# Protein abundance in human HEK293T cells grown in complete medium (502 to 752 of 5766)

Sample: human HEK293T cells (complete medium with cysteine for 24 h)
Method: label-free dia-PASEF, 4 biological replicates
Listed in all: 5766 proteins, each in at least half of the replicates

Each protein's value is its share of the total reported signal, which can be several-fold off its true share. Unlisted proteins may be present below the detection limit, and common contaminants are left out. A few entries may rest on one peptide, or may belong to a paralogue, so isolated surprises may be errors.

502. MMTAG2 – Multiple myeloma tumor-associated protein 2: 0.037%
503. CHTOP – Chromatin target of PRMT1 protein: 0.037%
504. RAN – GTP-binding nuclear protein Ran: 0.037%
505. ABCF1 – ATP-binding cassette sub-family F member 1: 0.037%
506. PYM1 – Partner of Y14 and mago: 0.037%
507. GSPT2 – Eukaryotic peptide chain release factor GTP-binding subunit ERF3B: 0.037%
508. PEA15 – Astrocytic phosphoprotein PEA-15: 0.037%
509. MDC1 – Mediator of DNA damage checkpoint protein 1: 0.037%
510. NDUFS6 – NADH dehydrogenase [ubiquinone] iron-sulfur protein 6, mitochondrial: 0.037%
511. NDUFV2 – NADH dehydrogenase [ubiquinone] flavoprotein 2, mitochondrial: 0.036%
512. CKS1B – Cyclin-dependent kinases regulatory subunit 1: 0.036%
513. EPB41L2 – Band 4.1-like protein 2: 0.036%
514. CAST – Calpastatin: 0.036%
515. ATP1A1 – Sodium/potassium-transporting ATPase subunit alpha-1: 0.036%
516. EIF5B – Eukaryotic translation initiation factor 5B: 0.036%
517. CNBP – CCHC-type zinc finger nucleic acid binding protein: 0.035%
518. CWC15 – Spliceosome-associated protein CWC15 homolog: 0.035%
519. CRKL – Crk-like protein: 0.035%
520. GOLGA3 – Golgin subfamily A member 3: 0.035%
521. GTF2A1 – Transcription initiation factor IIA subunit 1: 0.035%
522. MEA1 – Male-enhanced antigen 1: 0.035%
523. MRPL54 – Large ribosomal subunit protein mL54: 0.035%
524. RPL12 – Large ribosomal subunit protein uL11: 0.035%
525. HNRNPR – Heterogeneous nuclear ribonucleoprotein R: 0.035%
526. SLC3A2 – Amino acid transporter heavy chain SLC3A2: 0.035%
527. PCNA – Proliferating cell nuclear antigen: 0.035%
528. C19orf25 – UPF0449 protein C19orf25: 0.035%
529. RPL4 – Large ribosomal subunit protein uL4: 0.034%
530. SLC1A5 – Neutral amino acid transporter B(0): 0.034%
531. ELOC – Elongin-C: 0.034%
532. SF3A1 – Splicing factor 3A subunit 1: 0.034%
533. RPL7A – Large ribosomal subunit protein eL8: 0.034%
534. UFM1 – Ubiquitin-fold modifier 1: 0.034%
535. PSMD9 – 26S proteasome non-ATPase regulatory subunit 9: 0.034%
536. ZC3H15 – Zinc finger CCCH domain-containing protein 15: 0.034%
537. SON – Protein SON: 0.034%
538. LLPH – Protein LLP homolog: 0.034%
539. RWDD1 – RWD domain-containing protein 1: 0.033%
540. NOL7 – U3 small nucleolar RNA-associated protein NOL7: 0.033%
541. NUP93 – Nuclear pore complex protein Nup93: 0.033%
542. C19orf53 – Leydig cell tumor 10 kDa protein homolog: 0.033%
543. SOD2 – Superoxide dismutase [Mn], mitochondrial: 0.033%
544. DDAH1 – N(G),N(G)-dimethylarginine dimethylaminohydrolase 1: 0.033%
545. AKAP13 – A-kinase anchor protein 13: 0.033%
546. HGS – Hepatocyte growth factor-regulated tyrosine kinase substrate: 0.033%
547. LMNB2 – Lamin-B2: 0.033%
548. CSRP2 – Cysteine and glycine-rich protein 2: 0.033%
549. CMPK1 – UMP-CMP kinase: 0.033%
550. GYG1 – Glycogenin-1: 0.033%
551. EIF3B – Eukaryotic translation initiation factor 3 subunit B: 0.033%
552. ARPP19 – cAMP-regulated phosphoprotein 19: 0.032%
553. BSG – Basigin: 0.032%
554. CCT5 – T-complex protein 1 subunit epsilon: 0.032%
555. HINT2 – Adenosine 5'-monophosphoramidase HINT2: 0.032%
556. MAPRE1 – Microtubule-associated protein RP/EB family member 1: 0.032%
557. CALD1 – Caldesmon: 0.032%
558. POLR1G – DNA-directed RNA polymerase I subunit RPA34: 0.032%
559. TRIAP1 – TP53-regulated inhibitor of apoptosis 1: 0.032%
560. MSN – Moesin: 0.032%
561. SAP30BP – SAP30-binding protein: 0.032%
562. MPHOSPH10 – U3 small nucleolar ribonucleoprotein protein MPP10: 0.032%
563. CCT2 – T-complex protein 1 subunit beta: 0.032%
564. DNAJC9 – DnaJ homolog subfamily C member 9: 0.032%
565. PHRF1 – PHD and RING finger domain-containing protein 1: 0.032%
566. DDX42 – ATP-dependent RNA helicase DDX42: 0.031%
567. BAG2 – BAG family molecular chaperone regulator 2: 0.031%
568. PBDC1 – Protein PBDC1: 0.031%
569. NDEL1 – Nuclear distribution protein nudE-like 1: 0.031%
570. BSDC1 – BSD domain-containing protein 1: 0.031%
571. DNPH1 – 5-hydroxymethyl-dUMP N-hydrolase: 0.031%
572. ZYX – Zyxin: 0.031%
573. POLR2I – DNA-directed RNA polymerase II subunit RPB9: 0.031%
574. SSR1 – Translocon-associated protein subunit alpha: 0.03%
575. LZIC – Protein LZIC: 0.03%
576. FKBP10 – Peptidyl-prolyl cis-trans isomerase FKBP10: 0.03%
577. MAP1B – Microtubule-associated protein 1B: 0.03%
578. CCDC12 – Coiled-coil domain-containing protein 12: 0.03%
579. TSSC4 – U5 small nuclear ribonucleoprotein TSSC4: 0.03%
580. LRPAP1 – Alpha-2-macroglobulin receptor-associated protein: 0.03%
581. CKAP4 – Cytoskeleton-associated protein 4: 0.03%
582. EML4 – Echinoderm microtubule-associated protein-like 4: 0.03%
583. CDC5L – Cell division cycle 5-like protein: 0.03%
584. SAR1A – Small COPII coat GTPase SAR1A: 0.03%
585. LIN7C – Protein lin-7 homolog C: 0.03%
586. CDC37 – Hsp90 co-chaperone Cdc37: 0.03%
587. CNN3 – Calponin-3: 0.03%
588. PAICS – Bifunctional phosphoribosylaminoimidazole carboxylase/phosphoribosylaminoimidazole succinocarboxamide synthetase: 0.03%
589. NUTF2 – Nuclear transport factor 2: 0.03%
590. NUP50 – Nuclear pore complex protein Nup50: 0.03%
591. MFAP1 – Microfibrillar-associated protein 1: 0.03%
592. ANXA5 – Annexin A5: 0.03%
593. EIF4A3 – Eukaryotic initiation factor 4A-III: 0.03%
594. VDAC1 – Non-selective voltage-gated ion channel VDAC1: 0.03%
595. COA7 – Cytochrome c oxidase assembly factor 7: 0.03%
596. STRAP – Serine-threonine kinase receptor-associated protein: 0.03%
597. TXLNA – Alpha-taxilin: 0.029%
598. FKBP2 – Peptidyl-prolyl cis-trans isomerase FKBP2: 0.029%
599. FAM204A – Protein FAM204A: 0.029%
600. NUDC – Nuclear migration protein nudC: 0.029%
601. SCAF4 – SR-related and CTD-associated factor 4: 0.029%
602. RUFY1 – RUN and FYVE domain-containing protein 1: 0.029%
603. KPNB1 – Importin subunit beta-1: 0.029%
604. RNF2 – E3 ubiquitin-protein ligase RING2: 0.029%
605. STX4 – Syntaxin-4: 0.029%
606. MIX23 – Protein MIX23: 0.029%
607. GRN – Progranulin: 0.029%
608. UPF3B – Regulator of nonsense transcripts 3B: 0.029%
609. RPL7 – Large ribosomal subunit protein uL30: 0.029%
610. SH3GL1 – Endophilin-A2: 0.029%
611. CCDC6 – Coiled-coil domain-containing protein 6: 0.029%
612. PSMC3 – 26S proteasome regulatory subunit 6A: 0.029%
613. SDF4 – 45 kDa calcium-binding protein: 0.028%
614. CZIB – CXXC motif containing zinc binding protein: 0.028%
615. PRRC2A – Protein PRRC2A: 0.028%
616. RPL38 – Large ribosomal subunit protein eL38: 0.028%
617. WBP11 – WW domain-binding protein 11: 0.028%
618. IMPDH2 – Inosine-5'-monophosphate dehydrogenase 2: 0.028%
619. PHPT1 – 14 kDa phosphohistidine phosphatase: 0.028%
620. ARHGDIA – Rho GDP-dissociation inhibitor 1: 0.028%
621. TPM1 – Tropomyosin alpha-1 chain: 0.028%
622. ZNF428 – Zinc finger protein 428: 0.028%
623. SDF2L1 – Stromal cell-derived factor 2-like protein 1: 0.028%
624. CTSD – Cathepsin D: 0.028%
625. TCP1 – T-complex protein 1 subunit alpha: 0.027%
626. TCEA1 – Transcription elongation factor A protein 1: 0.027%
627. CETN2 – Centrin-2: 0.027%
628. VAPB – Vesicle-associated membrane protein-associated protein B/C: 0.027%
629. RPL8 – Large ribosomal subunit protein uL2: 0.027%
630. DAZAP1 – DAZ-associated protein 1: 0.027%
631. USO1 – General vesicular transport factor p115: 0.027%
632. NOP16 – Nucleolar protein 16: 0.027%
633. BCAP31 – B-cell receptor-associated protein 31: 0.027%
634. PDIA6 – Protein disulfide-isomerase A6: 0.027%
635. UTP14A – U3 small nucleolar RNA-associated protein 14 homolog A: 0.027%
636. PHAX – Phosphorylated adapter RNA export protein: 0.027%
637. SURF6 – Surfeit locus protein 6: 0.027%
638. PARP1 – Poly [ADP-ribose] polymerase 1: 0.027%
639. PSMB6 – Proteasome subunit beta type-6: 0.027%
640. ANXA2 – Annexin A2: 0.027%
641. AIMP1 – Aminoacyl tRNA synthase complex-interacting multifunctional protein 1: 0.027%
642. SF3B4 – Splicing factor 3B subunit 4: 0.027%
643. AKAP12 – A-kinase anchor protein 12: 0.027%
644. PRDX6 – Peroxiredoxin-6: 0.026%
645. ZPR1 – Zinc finger protein ZPR1: 0.026%
646. RNASEH2C – Ribonuclease H2 subunit C: 0.026%
647. H1-10 – Histone H1.10: 0.026%
648. SSB – Lupus La protein: 0.026%
649. RACK1 – Small ribosomal subunit protein RACK1: 0.026%
650. CCT4 – T-complex protein 1 subunit delta: 0.026%
651. POLE4 – DNA polymerase epsilon subunit 4: 0.026%
652. DDX39B – Spliceosome RNA helicase DDX39B: 0.026%
653. LRRFIP1 – Leucine-rich repeat flightless-interacting protein 1: 0.026%
654. ASDURF – ASNSD1 upstream open reading frame protein: 0.026%
655. ATP5F1B – ATP synthase F(1) complex subunit beta, mitochondrial: 0.026%
656. PSPC1 – Paraspeckle component 1: 0.026%
657. S100A10 – Protein S100-A10: 0.026%
658. NUCB1 – Nucleobindin-1: 0.026%
659. NFU1 – NFU1 iron-sulfur cluster scaffold homolog, mitochondrial: 0.026%
660. PTRHD1 – Putative peptidyl-tRNA hydrolase PTRHD1: 0.026%
661. MRPL42 – Large ribosomal subunit protein mL42: 0.026%
662. RNH1 – Ribonuclease inhibitor: 0.026%
663. SMC1A – Structural maintenance of chromosomes protein 1A: 0.026%
664. YWHAG – 14-3-3 protein gamma: 0.025%
665. MAP7D3 – MAP7 domain-containing protein 3: 0.025%
666. PSME3 – Proteasome activator complex subunit 3: 0.025%
667. SUGP1 – SURP and G-patch domain-containing protein 1: 0.025%
668. B2M – Beta-2-microglobulin: 0.025%
669. PRCC – Proline-rich protein PRCC: 0.025%
670. EIF2S2 – Eukaryotic translation initiation factor 2 subunit 2: 0.025%
671. DYNC1I2 – Cytoplasmic dynein 1 intermediate chain 2: 0.025%
672. EIF4A1 – Eukaryotic initiation factor 4A-I: 0.025%
673. SH3BGRL3 – SH3 domain-binding glutamic acid-rich-like protein 3: 0.025%
674. RRP1B – Ribosomal RNA processing protein 1 homolog B: 0.025%
675. HMGA2 – High mobility group protein HMGI-C: 0.025%
676. UBAP2 – Ubiquitin-associated protein 2: 0.025%
677. IQCJ-SCHIP1/SCHIP1 – IQCJ-SCHIP1 readthrough transcript protein: 0.025%
678. SLC16A1 – Monocarboxylate transporter 1: 0.025%
679. TARS1 – Threonine--tRNA ligase 1, cytoplasmic: 0.025%
680. BAG3 – BAG family molecular chaperone regulator 3: 0.025%
681. HCFC1 – Host cell factor 1: 0.025%
682. AMOT – Angiomotin: 0.025%
683. COX4I1 – Cytochrome c oxidase subunit 4 isoform 1, mitochondrial: 0.025%
684. BACC1 – BPTF-associated chromatin complex component 1: 0.024%
685. MDH1 – Malate dehydrogenase, cytoplasmic: 0.024%
686. KRI1 – Protein KRI1 homolog: 0.024%
687. SRI – Sorcin: 0.024%
688. ZNF638 – Zinc finger protein 638: 0.024%
689. PPP1R2 – Protein phosphatase inhibitor 2: 0.024%
690. SPAG7 – Sperm-associated antigen 7: 0.024%
691. MPHOSPH6 – M-phase phosphoprotein 6: 0.024%
692. C1orf122 – Uncharacterized protein C1orf122: 0.024%
693. DHX9 – ATP-dependent RNA helicase A: 0.024%
694. NDUFA2 – NADH dehydrogenase [ubiquinone] 1 alpha subcomplex subunit 2: 0.024%
695. ECHS1 – Enoyl-CoA hydratase, mitochondrial: 0.024%
696. STUB1 – E3 ubiquitin-protein ligase CHIP: 0.024%
697. DNASE2 – Deoxyribonuclease-2-alpha: 0.024%
698. PEX19 – Peroxisomal biogenesis factor 19: 0.024%
699. RAB14 – Ras-related protein Rab-14: 0.024%
700. AAMDC – Mth938 domain-containing protein: 0.024%
701. TUT4 – Terminal uridylyltransferase 4: 0.024%
702. FLNB – Filamin-B: 0.024%
703. KHDRBS3 – KH domain-containing, RNA-binding, signal transduction-associated protein 3: 0.024%
704. SPC24 – Kinetochore protein Spc24: 0.024%
705. RTF1 – RNA polymerase-associated protein RTF1 homolog: 0.024%
706. RPS6 – Small ribosomal subunit protein eS6: 0.024%
707. RPE – Ribulose-phosphate 3-epimerase: 0.024%
708. NUP153 – Nuclear pore complex protein Nup153: 0.024%
709. RDX – Radixin: 0.024%
710. NOL12 – Nucleolar protein 12: 0.023%
711. FDX1 – Adrenodoxin, mitochondrial: 0.023%
712. FSAF1 – 40S small subunit processome assembly factor 1: 0.023%
713. SLC39A10 – Zinc transporter ZIP10: 0.023%
714. CYCS – Cytochrome c: 0.023%
715. UBA1 – Ubiquitin-like modifier-activating enzyme 1: 0.023%
716. RPLP0 – Large ribosomal subunit protein uL10: 0.023%
717. NDUFA5 – NADH dehydrogenase [ubiquinone] 1 alpha subcomplex subunit 5: 0.023%
718. CCDC97 – Coiled-coil domain-containing protein 97: 0.023%
719. PSME3IP1 – PSME3-interacting protein: 0.023%
720. NUDCD2 – NudC domain-containing protein 2: 0.023%
721. TCERG1 – Transcription elongation regulator 1: 0.023%
722. UBL4A – Ubiquitin-like protein 4A: 0.023%
723. CREB1 – Cyclic AMP-responsive element-binding protein 1: 0.023%
724. AFDN – Afadin: 0.023%
725. SSRP1 – FACT complex subunit SSRP1: 0.023%
726. TMOD3 – Tropomodulin-3: 0.023%
727. CHERP – Calcium homeostasis endoplasmic reticulum protein: 0.023%
728. PAIP2 – Polyadenylate-binding protein-interacting protein 2: 0.023%
729. FXN – Frataxin, mitochondrial: 0.023%
730. PABPC4 – Polyadenylate-binding protein 4: 0.023%
731. H3C1/H3-3A/H3-4/… – Histone H3.1: 0.023%
732. TPX2 – Targeting protein for Xklp2: 0.023%
733. CSE1L – Exportin-2: 0.023%
734. TERF2IP – Telomeric repeat-binding factor 2-interacting protein 1: 0.023%
735. SPAG9 – C-Jun-amino-terminal kinase-interacting protein 4: 0.023%
736. MESD – LRP chaperone MESD: 0.023%
737. ATP1B3 – Sodium/potassium-transporting ATPase subunit beta-3: 0.023%
738. AKT1S1 – Proline-rich AKT1 substrate 1: 0.023%
739. MECP2 – Methyl-CpG-binding protein 2: 0.023%
740. SLK – STE20-like serine/threonine-protein kinase: 0.023%
741. CUSTOS – Protein CUSTOS: 0.023%
742. EPRS1 – Bifunctional glutamate/proline--tRNA ligase: 0.022%
743. HSPA4L – Heat shock 70 kDa protein 4L: 0.022%
744. CTSL – Procathepsin L: 0.022%
745. TPD52 – Tumor protein D52: 0.022%
746. XRCC5 – X-ray repair cross-complementing protein 5: 0.022%
747. PLS3 – Plastin-3: 0.022%
748. HTATSF1 – 17S U2 SnRNP complex component HTATSF1: 0.022%
749. KGD4 – Alpha-ketoglutarate dehydrogenase component 4: 0.022%
750. TOP2A – DNA topoisomerase 2-alpha: 0.022%
751. EEF1G – Elongation factor 1-gamma: 0.022%
752. PRRC2B – Protein PRRC2B: 0.022%